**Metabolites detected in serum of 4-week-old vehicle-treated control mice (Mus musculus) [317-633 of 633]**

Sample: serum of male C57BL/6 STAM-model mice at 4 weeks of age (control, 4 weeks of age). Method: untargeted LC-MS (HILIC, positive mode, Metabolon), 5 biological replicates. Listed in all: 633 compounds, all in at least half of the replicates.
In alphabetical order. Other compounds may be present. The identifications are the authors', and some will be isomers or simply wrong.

Imidazolelactic acid; Imidazolepropionic acid; Indole-3-carboxaldehyde; Indole-3-carboxylic acid; Indoleacetic acid; Indoleacetylglycine; Indoleacrylic acid; Indolelactic acid; Indolepropionic acid; Indoxyl glucuronide; Indoxyl sulfate; Inosine; Isocaproylglycine; Isocitric acid; Isocitric lactone; Isoleucine; Isoleucylhydroxyproline (tentative).
Isovalerylglycine; Itaconic acid; Kynurenic acid; Kynurenine; Lactic acid; Leucine; Leucylhydroxyproline (tentative); Linoleic acid; Linoleoyl ethanolamide; LPC 16:0; LPC 16:0 (tentative); LPC 16:1 (tentative); LPC 18:0; LPC 18:1; LPC 18:2; LPC 18:3 (tentative); LPC 20:4 (tentative).
LPC 24:0; LPC P-16:0 (tentative); LPE 16:0; LPE 18:0; LPE 18:1; LPE 18:2 (tentative); LPE 20:4 (tentative); LPE P-16:0 (tentative); LPE P-18:0 (tentative); LPE P-18:1 (tentative); LPG 16:0 (tentative); LPG 18:0; LPG 18:2 (tentative); LPI 16:0; LPI 18:0; LPI 18:1; LPI 18:2 (tentative).
Lysine; Lyxonic acid; Maleic acid; Malic acid; Malonic acid; Mannitol or Sorbitol; Mannonic acid (tentative); Mannose; Methionine; Methionine sulfoxide; Methylmalonic acid; Methylphosphate; Methylsuccinic acid; Mevalonolactone; MG 14:0; MG 15:0; MG 16:0.
MG 16:1 (tentative); MG 17:1 (tentative); MG 18:1; MG 18:2; MG 18:3; MG 20:2; MG 20:3; MG 20:4; MG 22:6; MG 22:6 (tentative); myo-Inositol; Myristic acid; N,N-Dimethyl-Pro-Pro; N-Acetyl-1-methylhistidine (tentative); N-Acetyl-2-aminoadipic acid; N-Acetyl-3-methylhistidine (tentative); N-Acetyl-beta-alanine.
N-Acetylalanine; N-Acetylarginine; N-Acetylasparagine; N-Acetylaspartic acid; N-Acetylaspartylglutamic acid; N-Acetylcitrulline; N-Acetylglucosamine 6-phosphate; N-Acetylglucosamine or N-Acetylgalactosamine; N-Acetylglucosaminylasparagine; N-Acetylglutamic acid; N-Acetylglutamine; N-Acetylglycine; N-Acetylhistidine; N-Acetylhomocitrulline; N-Acetylisoleucine; N-Acetylleucine; N-Acetylmethionine.
N-Acetylmethionine sulfoxide; N-Acetylneuraminic acid; N-Acetylphenylalanine; N-Acetylputrescine; N-Acetylserine; N-Acetyltaurine; N-Acetylthreonine; N-Acetyltryptophan; N-Acetyltyrosine; N-Acetylvaline; N-alpha-Acetylornithine; N-delta-Acetylornithine; N-Formylmethionine; N-Glycolylneuraminic acid; N-Monomethylarginine; N-Octanoylglycine; N-Palmitoylglycine.
N-Palmitoyltaurine; N-Stearoyltaurine; N1-Methyl-2-pyridone-5-carboxamide; N1-Methyl-4-pyridone-3-carboxamide; N2,N2-Dimethylguanosine; N2-Acetyllysine; N4-Acetylcytidine; N6,N6,N6-Trimethyllysine; N6,N6-Dimethyllysine; N6-Acetyllysine; N6-Carbamoylthreonyladenosine; N6-Carboxymethyllysine; N6-Methyllysine; N6-Succinyladenosine; Nicotinamide; Nicotinamide N-oxide; Nicotinamide riboside.
Nonadecanoic acid; Nonanoic acid; O-Sulfotyrosine; Octadecadienedioic acid (tentative); Octadecanedioic acid; Octadecenedioic acid; Oleic acid or Vaccenic acid; Oleoyl ethanolamide; Ophthalmic acid; Ornithine; Orotic acid; Orotidine; Oxalic acid; Oxindole; Oxindolylalanine; p-Cresol sulfate; Palmitic acid.
Palmitoleic acid; Palmitoyl ethanolamide; Pantetheine; Pantoic acid; Pantothenic acid; PC 14:0/16:0; PC 14:0/20:4 (tentative); PC 16:0/16:0; PC 16:0/16:1 (tentative); PC 16:0/18:0; PC 16:0/18:1; PC 16:0/18:2; PC 16:0/18:3 (tentative); PC 16:0/20:3 (tentative); PC 16:0/20:4; PC 16:0/22:6; PC 16:1/18:2 (tentative).
PC 16:1/18:3 (tentative); PC 18:0/18:1; PC 18:0/18:2 (tentative); PC 18:0/22:6; PC 18:1/18:2 (tentative); PC 18:1/22:6 (tentative); PC 18:2/18:2; PC 18:2/18:3 (tentative); PC 18:2/20:4 (tentative); PC P-16:0/16:0 (tentative); PC P-16:0/18:2 (tentative); PC P-16:0/20:4 (tentative); PE 16:0/18:1; PE 16:0/18:2; PE 16:0/20:4 (tentative); PE 16:0/22:6 (tentative); PE 18:0/18:1.
PE 18:0/18:2 (tentative); PE 18:0/20:4; PE 18:0/22:6 (tentative); PE 18:1/18:2 (tentative); PE 18:1/20:4 (tentative); PE 18:1/22:6 (tentative); PE 18:2/20:4 (tentative); PE 18:2_18:2 (tentative); PE P-16:0/18:1 (tentative); PE P-16:0/20:4 (tentative); PE P-18:0/18:1; PE P-18:0/18:2 (tentative); PE P-18:0/20:4 (tentative); Pentadecanoic acid; Phenol sulfate; Phenylacetylglycine; Phenylacetyltaurine.
Phenylalanine; Phenyllactic acid; Phenylpyruvic acid; Phosphate; Phosphocholine; Phosphoethanolamine; PI 16:0/18:2; PI 16:0/20:4 (tentative); PI 18:0/18:2; PI 18:0/20:4; PI 18:1/20:4 (tentative); Picolinic acid; Pimeloylcarnitine or 3-Methyladipoylcarnitine; Pipecolic acid; Pro-Hyp-Pro; Proline; Prolylglycine.
Propionylglycine; Pseudouridine; Putrescine; Pyridoxal; Pyroglutamic acid; Pyruvic acid; Quinolinic acid; Retinol; Ribitol; Riboflavin; Ribonic acid; Ribose; Ribose 1-phosphate; S-Adenosylhomocysteine; S-Methylcysteine; S-Sulfocysteine; Salicylic acid.
Sarcosine; Sebacic acid; Sedoheptulose; Sedoheptulose 7-phosphate; Serine; Serotonin; SM 18:0;O2/16:0 (tentative); SM 18:0;O2/22:0 (tentative); SM 18:1;O2/18:0; SM 18:1;O2/18:1 or SM 18:2;O2/18:0; SM 18:1;O2/22:0 (tentative); SM 18:1;O2/22:1 or SM 18:2;O2/22:0 or SM 16:1;O2/24:1 (tentative); SM 18:1;O2/23:0 (tentative); SM 18:1;O2/24:0; SM 18:1;O2/24:1 or SM 18:2;O2/24:0 (tentative); SM 18:2;O2/16:0 or SM 18:1;O2/16:1 (tentative); SM 18:2;O2/18:1 (tentative).
SM 18:2;O2/23:1 (tentative); SM 18:2;O2/24:2 (tentative); SM 33:1;O2 (tentative); SM 34:1;O2; SM 35:1;O2; SM 36:0;O2 (tentative); SM 37:1;O2 (tentative); SM 38:2;O2 (tentative); SM 39:1;O2 (tentative); SM 39:2;O2 (tentative); SM 40:3;O2 (tentative); SM 41:2;O2 (tentative); SM 42:3;O2 (tentative); Spermidine; Sphingadienine; Sphinganine; Sphinganine 1-phosphate.
Sphingosine; Sphingosine 1-phosphate; Stachydrine; Stearic acid; Stearoyl ethanolamide; Suberic acid; Succinic acid; Succinoyltaurine; Succinylcarnitine; Sucrose; Sulfate (tentative); Tartronic acid; Taurine; Taurochenodeoxycholic acid; Taurocholic acid; Taurodeoxycholic acid; Taurohyodeoxycholic acid.
Tauromuricholic acid; Tauroursodeoxycholic acid; Tetradecanedioic acid; Thiamine; Thiamine monophosphate; Thioproline; Threonic acid; Threonine; Tiglylglycine; trans-4-Hydroxyproline; Tricarballylic acid; Trigonelline; Tryptophan; Tyrosine; Undecanoic acid; Uracil; Urea.
Uric acid; Uridine; Urocanic acid; Ursocholic acid; Ursodeoxycholic acid; Valeric acid; Valerylglycine; Valine; Xanthine; Xanthosine; Xanthurenic acid.